== Cavia porcellus PHF8 – PHD finger protein 8 [A0A286XCZ0] ==

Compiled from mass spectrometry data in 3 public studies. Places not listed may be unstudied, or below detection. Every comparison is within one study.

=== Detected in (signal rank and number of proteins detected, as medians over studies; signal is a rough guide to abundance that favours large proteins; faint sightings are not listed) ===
cochlea [#690 of 1300 (1 study)]
retina [#3300 of 6600 (1 study)]

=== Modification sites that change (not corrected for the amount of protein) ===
S818 phosphorylation (XP_003462390.2): left ventricle free wall of guinea pig hearts; aortic constriction plus isoproterenol heart failure vs sham control: 1.6-fold higher (n=4)